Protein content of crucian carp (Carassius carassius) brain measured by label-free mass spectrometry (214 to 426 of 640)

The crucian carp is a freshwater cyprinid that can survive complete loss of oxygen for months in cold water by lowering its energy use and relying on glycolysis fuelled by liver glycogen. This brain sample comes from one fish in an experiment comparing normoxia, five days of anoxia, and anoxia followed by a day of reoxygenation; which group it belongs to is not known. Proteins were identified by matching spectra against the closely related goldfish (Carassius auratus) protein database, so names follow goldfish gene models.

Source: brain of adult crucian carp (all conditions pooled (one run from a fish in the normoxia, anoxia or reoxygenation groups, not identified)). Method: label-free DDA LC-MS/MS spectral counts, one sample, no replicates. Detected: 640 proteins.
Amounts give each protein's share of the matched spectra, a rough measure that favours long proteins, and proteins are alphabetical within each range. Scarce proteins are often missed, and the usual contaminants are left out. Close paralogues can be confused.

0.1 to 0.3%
Cytoplasmic aconitate hydratase (aco1)
Fructose-bisphosphate aldolase (aldocb)
ATP synthase subunit alpha (atp5fa1)
V-type proton ATPase subunit C (atp6v1c1a)
V-type proton ATPase subunit D (atp6v1d)
Citrate synthase (cs)
Dihydropyrimidinase-related protein 5 (dpysl5b)
Enoyl-CoA hydratase, mitochondrial (echs1)
Glutamate decarboxylase 2 (GAD65)
Glutamine synthetase (glulb)
Glucose-6-phosphate isomerase (gpia)
Heat shock protein 90, alpha (Cytosolic), class A member 1, tandem duplicate 2 (hsp90aa1.2)
Heat shock 70 kDa protein 12A (hspa12a)
Glutathione S-transferase LANCL1 (lancl1)
Neural cell adhesion molecule 1-like isoform X1 (LOC113038587)
F-actin-capping protein subunit beta (LOC113039355)
Uncharacterized protein LOC113039727 (LOC113039727)
26S proteasome non-ATPase regulatory subunit 1 (LOC113039777)
Vitellogenin-like (LOC113039915)
Cellular retinoic acid-binding protein 1 (LOC113043158)
Glial fibrillary acidic protein (LOC113046040)
Mitogen-activated protein kinase (LOC113046952)
Nucleolin (LOC113049607)
adenosylhomocysteinase (LOC113050260)
Calcium-binding mitochondrial carrier protein Aralar1-like (LOC113050962)
Malate dehydrogenase (LOC113054426)
F-box only protein 2-like (LOC113055519)
Guanine nucleotide-binding protein subunit beta-4-like (LOC113055600)
Fatty acid synthase (LOC113055967)
hexokinase (LOC113057139)
Trifunctional enzyme subunit alpha, mitochondrial (LOC113060497)
Guanine nucleotide-binding protein G(i) subunit alpha-1 (LOC113061871)
Uncharacterized protein LOC113062925 isoform X1 (LOC113062925)
Peroxiredoxin-6 (LOC113063049)
Peroxiredoxin-5 (LOC113064356)
Profilin (LOC113065774)
Contactin-1a-like (LOC113067142)
Myosin-9 (LOC113067894)
Nucleoside diphosphate kinase (LOC113068434)
Fatty acid-binding protein, brain (LOC113071852)
Lamin-B2-like (LOC113075411)
DNA-(apurinic or apyrimidinic site) lyase (LOC113077108)
Flotillin (LOC113078520)
Adenylate kinase isoenzyme 1 (LOC113086799)
Electrogenic sodium bicarbonate cotransporter 1-like (LOC113091265)
Small ribosomal subunit protein uS2 (LOC113091727)
Synaptotagmin (LOC113104605)
S-methyl-5'-thioadenosine phosphorylase (LOC113105281)
Dihydropyrimidinase-related protein 2 (LOC113106924)
Tubulin alpha chain (LOC113107705)
glutaminase (LOC113108354)
Microtubule-associated protein (LOC113108378)
ATP synthase peripheral stalk subunit OSCP, mitochondrial (LOC113108428)
Ras-related protein Rab-3 (LOC113110190)
Spectrin beta chain (LOC113110710)
Beta-synuclein (LOC113113877)
Macrophage-capping protein (LOC113114623)
Fatty acid-binding protein, heart (LOC113119319)
14-3-3 protein zeta-like (LOC113120867)
Malic enzyme (me2)
NADH-ubiquinone oxidoreductase 75 kDa subunit, mitochondrial (ndufs1)
Peptidyl-prolyl cis-trans isomerase (pin1)
Phosphatidylinositol 5-phosphate 4-kinase type-2 alpha (pip4k2ab)
Large ribosomal subunit protein uL4 (rpl4)
Small ribosomal subunit protein eS1 (rps3a)
Stress-induced-phosphoprotein 1 (stip1)
Tubulin-folding cofactor B isoform X1 (tbcb)
Ubiquitin carboxyl-terminal hydrolase (uchl1)

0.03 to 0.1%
Talin-1-like isoform X1 (A0A6P6KU70)
von Willebrand factor A domain-containing protein 5A isoform X1 (A0A6P6N233)
non-specific serine/threonine protein kinase (aak1b)
4-aminobutyrate aminotransferase, mitochondrial (abat)
aldehyde dehydrogenase (NAD(+)) (aldh2.2)
Multifunctional fusion protein (aldh4a1)
ATP synthase subunit g (atp5l)
2-oxoisovalerate dehydrogenase subunit alpha (bckdha)
Drebrin (dbn1)
DNA damage-binding protein 1 (ddb1)
E1 ubiquitin-activating enzyme (E1)
Elongation factor 1-alpha (eef1a1a)
Bifunctional glutamate/proline--tRNA ligase (eprs1)
Electron transfer flavoprotein subunit alpha (etfa)
Glutamic acid decarboxylase isoform 67 (GAD67)
Glycine--tRNA ligase (gars1)
Rab GDP dissociation inhibitor (gdi1)
Glutamate receptor (grik6)
High mobility group protein B3b (hmgb3b)
3-hydroxyacyl-CoA dehydrogenase type-2 (hsd17b10)
Isocitrate dehydrogenase (idh2)
Acetyltransferase component of pyruvate dehydrogenase complex (LOC113038595)
Profilin (LOC113038932)
Glycerol-3-phosphate dehydrogenase (LOC113039531)
Band 4.1-like protein 1 isoform X1 (LOC113041097)
Annexin (LOC113042157)
Eukaryotic translation initiation factor 5A (LOC113042386)
Large ribosomal subunit protein uL3 (LOC113042745)
LIM and SH3 domain protein 1 (LOC113043609)
Major vault protein (LOC113043857)
Carboxypeptidase E (LOC113044229)
Leucine-rich repeat-containing protein DDB_G0290503 (LOC113044981)
Phospholipid hydroperoxide glutathione peroxidase (LOC113045245)
Far upstream element-binding protein 1-like (LOC113046008)
ADP-ribosylation factor-like protein 6-interacting protein 1 (LOC113046203)
Small ribosomal subunit protein uS5 (LOC113046648)
Microtubule-associated protein (LOC113046791)
ATP-citrate synthase (LOC113046940)
Hsc70-interacting protein (LOC113047592)
Microtubule-associated protein RP/EB family member 1 (LOC113047880)
Guanine nucleotide-binding protein G(I)/G(S)/G(T) subunit beta-2 (LOC113049102)
Heterogeneous nuclear ribonucleoprotein U-like protein 1 (LOC113049740)
Cytochrome c1, heme protein, mitochondrial (LOC113050256)
Probable aminopeptidase NPEPL1 (LOC113050268)
Keratin, type I cytoskeletal 18 (LOC113050357)
Histone H1 (LOC113051260)
40S ribosomal protein S4 (LOC113051385)
Uncharacterized protein LOC113052371 (LOC113052371)
Rho GDP-dissociation inhibitor 1 (LOC113052792)
Nck-associated protein 1 (LOC113052875)
Serine/threonine-protein phosphatase (LOC113054264)
Heterogeneous nuclear ribonucleoprotein A1-like isoform X1 (LOC113054975)
Aminopeptidase (LOC113055053)
Protein phosphatase 1B (LOC113056141)
Synuclein isoform X1 (LOC113056149)
Alpha-internexin-like (LOC113056828)
Plectin (LOC113057418)
Beta-synuclein (LOC113057614)
Complexin-1 (LOC113057655)
26S proteasome non-ATPase regulatory subunit 2 (LOC113058815)
Stathmin (LOC113059196)
Synaptic vesicle glycoprotein 2A (LOC113059270)
14-3-3 protein beta/alpha-A-like (LOC113059726)
Bifunctional epoxide hydrolase 2 (LOC113060837)
NADH dehydrogenase [ubiquinone] flavoprotein 1, mitochondrial (LOC113062366)
Alpha-1-antitrypsin homolog (LOC113063022)
creatine kinase (LOC113063356)
Syntaxin-binding protein 1 (LOC113064122)
Pyruvate carboxylase (LOC113064144)
Neurofilament medium polypeptide-like (LOC113064186)
Pyruvate dehydrogenase E1 component subunit beta (LOC113064703)
Pyridoxal phosphate homeostasis protein (LOC113065559)
Large ribosomal subunit protein eL21 (LOC113066267)
H(+)-transporting two-sector ATPase (LOC113066280)
Protein kinase C and casein kinase substrate in neurons protein 1-like (LOC113068664)
NADH dehydrogenase [ubiquinone] iron-sulfur protein 2, mitochondrial (LOC113069056)
Dolichyl-diphosphooligosaccharide--protein glycosyltransferase subunit 2 (LOC113069355)
acetyl-CoA C-acetyltransferase (LOC113069601)
Protein S100-B-like (LOC113069716)
Aspartate aminotransferase (LOC113070221)
Peptidyl-prolyl cis-trans isomerase (LOC113070669)
Solute carrier family 12 member 5-like isoform X1 (LOC113070727)
T-complex protein 1 subunit theta (LOC113072768)
Calcium-transporting ATPase (LOC113074835)
Tubulin polymerization-promoting protein family member 3-like (LOC113076656)
Dihydropyrimidinase-related protein 4-like isoform X1 (LOC113079788)
KH domain-containing, RNA-binding, signal transduction-associated protein 1 (LOC113081231)
Uncharacterized protein LOC113083028 (LOC113083028)
Myelin proteolipid protein-like isoform X1 (LOC113091390)
Solute carrier family 2, facilitated glucose transporter member 3-like isoform X1 (LOC113092189)
Succinate--CoA ligase (LOC113092548)
Uncharacterized protein C7orf57 homolog isoform X1 (LOC113093162)
glutathione transferase (LOC113093931)
Sarcolemmal membrane-associated protein-like isoform X1 (LOC113094697)
40S ribosomal protein S6 (LOC113098229)
Uncharacterized protein LOC113099153 (LOC113099153)
Neuronal membrane glycoprotein M6-b isoform X1 (LOC113105468)
V-type proton ATPase subunit (LOC113106035)
microtubule-associated protein 1A-like (LOC113106275)
Myosin regulatory light chain 2, smooth muscle minor isoform-like (LOC113106404)
2-oxoglutarate dehydrogenase complex component E1 (LOC113107331)
Annexin (LOC113107501)
Sodium/potassium-transporting ATPase subunit beta (LOC113109833)
Ras-related protein Rab-3 (LOC113110762)
Reticulon (LOC113112567)
Neuronal membrane glycoprotein M6-a (LOC113113322)
UDP-N-acetylglucosamine--peptide N-acetylglucosaminyltransferase 110 kDa subunit (LOC113113353)
Heterogeneous nuclear ribonucleoprotein A/B (LOC113113719)
Choline transporter-like protein (LOC113113850)
Lissencephaly-1 homolog (LOC113115018)
Glutamine synthetase (LOC113115323)
Protein phosphatase 1 regulatory subunit 7 (LOC113115463)
Triosephosphate isomerase (LOC113116384)
small monomeric GTPase (LOC113117106)
Alanine--tRNA ligase (LOC113118345)
Tropomodulin-3-like (LOC113118570)
DmX-like protein 2 isoform X1 (LOC113118577)
Heterogeneous nuclear ribonucleoprotein R-like (LOC113119748)
Large ribosomal subunit protein eL14 (LOC113120035)
EH domain-containing protein 3-like (LOC113120453)
Methylmalonyl-CoA mutase, mitochondrial (LOC113120482)
microtubule-associated protein 1A (map1ab)
Myosin-10 isoform X1 (myh10)
Protein NDRG3b isoform X1 (ndrg3b)
N-terminal EF-hand calcium-binding protein 2 isoform X1 (necab2)
Protein NipSnap homolog 2 (nipsnap2)
2',3'-cyclic-nucleotide 3'-phosphodiesterase gRICH70 (O42487)
Dynamin-like GTPase OPA1, mitochondrial (opa1)
Succinyl-CoA:3-ketoacid-coenzyme A transferase (oxct1a)
Propionyl-CoA carboxylase alpha chain, mitochondrial (pcca)
Purine nucleoside phosphorylase (pnp6)
Peptidyl-prolyl cis-trans isomerase (ppiab)
cAMP-dependent protein kinase type II-alpha regulatory subunit (prkar2aa)
Prosaposin isoform X1 (psap)
60S ribosomal protein L7a (rpl7a)
SH3 domain-binding glutamic acid-rich-like protein (sh3bgrl)
Gamma-synuclein (sncga)
Synapsin-3 (syn3)
Serotransferrin (TF)
Tubulin beta chain (tubb2)
Thioredoxin (txna)
Mitochondrial-processing peptidase subunit beta (uqcrc1)
Cytochrome b-c1 complex subunit 2, mitochondrial isoform X1 (uqcrc2b)
Ubiquitin carboxyl-terminal hydrolase (usp5)
Myosin light polypeptide 6 isoform X1 (zgc:153867)